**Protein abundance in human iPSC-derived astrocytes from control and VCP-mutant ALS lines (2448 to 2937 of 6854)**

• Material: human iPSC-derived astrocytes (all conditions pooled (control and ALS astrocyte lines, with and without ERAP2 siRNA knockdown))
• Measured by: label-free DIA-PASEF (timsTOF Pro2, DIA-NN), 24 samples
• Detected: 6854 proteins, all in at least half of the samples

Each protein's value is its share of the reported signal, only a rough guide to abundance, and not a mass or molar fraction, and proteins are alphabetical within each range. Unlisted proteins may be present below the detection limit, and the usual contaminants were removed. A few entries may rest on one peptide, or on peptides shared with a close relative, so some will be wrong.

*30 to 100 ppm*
• AAMDC
• ABHD10
• ABHD12
• ABR
• ACAD9
• ADAM17
• ADAM9
• ADD2
• ADI1
• ADNP
• AFDN
• AGPAT5
• AKAP8L
• ALDH16A1
• ANKS1B
• ANTXR1
• APPL1
• APPL2
• ARFGAP3
• ARHGEF1
• ARHGEF18
• ARHGEF2
• ARHGEF40
• ASCC3
• ASL
• ASRGL1
• ASTN1
• ATG9A
• ATP2B3
• ATP2C1
• ATP5IF1
• ATP6V0C
• ATP6V1D
• B3GAT3
• BAIAP2
• BICD2
• BPHL
• BPNT1
• C11orf98
• CACNA2D1
• CACYBP
• CADM4
• CAMK1D
• CAMK2G
• CAMSAP2
• CAPN5
• CARM1
• CASP7
• CBFB
• CBL
• CBX2
• CCDC93
• CD99
• CDC23
• CDK17
• CDK5RAP3
• CELSR2
• CEP170
• CETN2
• CFAP20
• CHERP
• CHMP5
• CIAO2B
• CIC
• CLASP2
• CLINT1
• CLMN
• CLPP
• CLPTM1L
• CLTB
• CMAS
• CNPY3
• COL20A1
• COLGALT2
• COMMD2
• COPS7A
• CP
• CPNE2
• CPSF3
• CPT1A
• CPT2
• CRYL1
• CTTNBP2NL
• CUL4A
• CWF19L2
• CXXC5
• CYB5A
• CYRIB
• DAP3
• DAZAP1
• DCBLD2
• DCHS1
• DCXR
• DDX18
• DDX27
• DDX47
• DECR2
• DENND2B
• DGKA
• DHX38
• DICER1
• DMD
• DNAAF5
• DNAH9
• DNAJB4
• DNAJC10
• DNAJC13
• DNM1
• DPCD
• DRAP1
• DUSP12
• DUT
• EBNA1BP2
• EBP
• ECI2
• EEF1E1
• EFHD2
• EFNB3
• EIF2AK4
• EIF2B5
• EIF2S3
• ELMO1
• EMC4
• EMILIN1
• EML4
• ENY2
• EPB41L1
• EPB41L3
• EPHB2
• EPM2AIP1
• EPS15
• ERBIN
• ERC1
• ERO1A
• EXOC1
• EXOC2
• EXOC5
• EXOSC10
• FAHD1
• FEN1
• FGF2
• FMNL2
• FN3K
• FN3KRP
• FNTA
• FRYL
• FTO
• FXR2
• FYN
• FZD7
• GAK
• GAR1
• GATD1
• GBP1
• GCLC
• GFER
• GFM1
• GGCX
• GIPC1
• GLCCI1
• GLRX
• GM2A
• GMDS
• GMPR2
• GNAI1
• GNAO1
• GOLGA1
• GOLM2
• GPD1L
• GPD2
• GPHN
• GPM6B
• GPX4
• GPX7
• GRID1
• GRIPAP1
• GRK5
• GTPBP1
• H6PD
• HABP4
• HAGH
• HAPLN1
• HARS2
• HAT1
• HDAC2
• HDAC6
• HDDC2
• HDGFL2
• HDGFL3
• HGH1
• HINT3
• HIP1
• HLA-F
• HMBS
• HS1BP3
• HS2ST1
• HSDL1
• HTRA2
• IFI16
• IFT140
• IPO8
• IQCM
• ISOC2
• ITGA1
• ITGA5
• IWS1
• JAM3
• KDM5A
• KHDRBS3
• KIAA1549
• KIF5A
• KLC4
• KPNA5
• KPNA6
• LAMTOR2
• LAMTOR3
• LARS2
• LGMN
• LIG3
• LIN7A
• LIN7C
• LMAN2L
• LMF2
• LMOD1
• LNPEP
• LRBA
• LRCH2
• LRP2
• LRRC20
• LRRFIP1
• LRSAM1
• LSM12
• LSM14A
• LUC7L3
• LYSMD3
• LZIC
• MAGED4B
• MAOB
• MAP2K1
• MAP2K4
• MAVS
• MB21D2
• MBOAT7
• MCM3
• MCM4
• MCU
• MEAK7
• METTL26
• METTL7B
• MFF
• MFGE8
• MIB1
• MKRN2
• MMP15
• MOB3A
• MORC4
• MRE11
• MRPL23
• MRPL38
• MRPL4
• MRPL40
• MRPL43
• MRPL47
• MRPL50
• MRPL57
• MRPS10
• MRPS18B
• MRPS22
• MRPS25
• MRPS27
• MRPS34
• MRTFB
• MSH6
• MTA2
• MTREX
• MTX2
• MVK
• MYBBP1A
• MYO1E
• MYO3B
• NAA25
• NAA35
• NAPG
• NCBP2
• NCS1
• NDUFA11
• NDUFA2
• NDUFB5
• NDUFS4
• NEFM
• NEK9
• NELFE
• NENF
• NEXN
• NF2
• NFIB
• NFIX
• NFU1
• NHP2
• NIBAN1
• NMD3
• NOC2L
• NOP9
• NOTCH1
• NPLOC4
• NQO2
• NRM
• NT5C
• NTF3
• NUBP1
• NUDCD3
• NUP153
• NUP210
• NUP85
• OAS3
• OGT
• OS9
• OTUD6B
• P3H3
• P3H4
• P4HTM
• PANK4
• PBLD
• PDE1C
• PDHX
• PDS5B
• PDXK
• PEX1
• PGAM5
• PGP
• PGPEP1
• PHLDB2
• PHYHIPL
• PIK3C2A
• PKHD1L1
• PKN1
• PLA2G15
• PLEKHA5
• PLEKHO2
• PML
• PMPCB
• PNMA1
• PNPLA8
• POFUT2
• POGLUT1
• POLDIP2
• POLR2B
• PPCS
• PPIL3
• PPP1R13L
• PRKAR1A
• PROS1
• PRPSAP1
• PTCD3
• PTGES3
• PTMS
• PTPN3
• PTPRZ1
• PUM1
• PURB
• PWP1
• RAB12
• RAB3GAP2
• RAB9A
• RABEP1
• RABGGTB
• RANBP9
• RAP1B
• RASA1
• RAVER1
• RBM10
• RBPMS
• RDH14
• RER1
• REXO2
• RHEB
• RHOT2
• RING1
• RIPK1
• RNMT
• RPL3L
• RPL7L1
• RPS27
• RRP1
• RTL8C
• RUFY2
• S100A13
• SAMHD1
• SAP18
• SAR1B
• SARS2
• SBF1
• SCD5
• SCLY
• SDF4
• SEC24A
• SEPTIN5
• SERPINB8
• SET
• SF3B4
• SH3KBP1
• SIDT2
• SIN3A
• SIRT2
• SLC12A4
• SLC12A9
• SLC30A1
• SLTM
• SMARCA4
• SMARCA5
• SMARCC2
• SMARCE1
• SMC3
• SMC4
• SMNDC1
• SNAP29
• SNRPC
• SNW1
• SOGA1
• SPAST
• SPATS2L
• SPON1
• SPTLC1
• SRP72
• SRSF2
• STYXL2
• SUGP2
• SYNC
• SYNJ1
• TAP1
• TBC1D13
• TBC1D23
• TBCC
• TBCE
• TCEAL4
• TCOF1
• TENM4
• TGFB1
• THOC1
• TIA1
• TIAL1
• TIAM1
• TM7SF2
• TM9SF4
• TMEM126A
• TMEM201
• TMEM230
• TMEM231
• TNS1
• TRAPPC5
• TRIM16
• TRIM2
• TRIP12
• TRMT10C
• TSC2
• TUSC3
• TXNDC15
• UAP1L1
• UBA5
• UBAC2
• UBE2K
• UBE2R2
• UBE2Z
• UBE3A
• UBL4A
• UBXN6
• UNC119B
• UQCR10
• USE1
• USP11
• UTRN
• UVRAG
• VAMP2
• VASN
• VCPIP1
• VMA21
• VPS18
• VPS26B
• VPS33B
• VPS36
• WASHC4
• WDFY1
• WDR44
• WDR48
• XPO5
• XXYLT1
• YES1
• YME1L1
• ZC3H15
• ZC3H6